PADG_06290 (PROTEASOME_ALPHA_1 domain-containing protein) in Paracoccidioides brasiliensis

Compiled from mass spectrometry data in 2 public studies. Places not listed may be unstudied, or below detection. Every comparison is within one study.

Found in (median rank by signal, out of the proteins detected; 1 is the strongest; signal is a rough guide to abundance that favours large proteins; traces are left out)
cultured cells  rank 530 of 1800 (1 study)
yeast cells  rank 700 of 1200 (1 study)

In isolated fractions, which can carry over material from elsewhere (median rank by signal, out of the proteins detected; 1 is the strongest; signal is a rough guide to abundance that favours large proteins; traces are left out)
cultured cells, extracellular vesicles  rank 27 of 660 (1 study)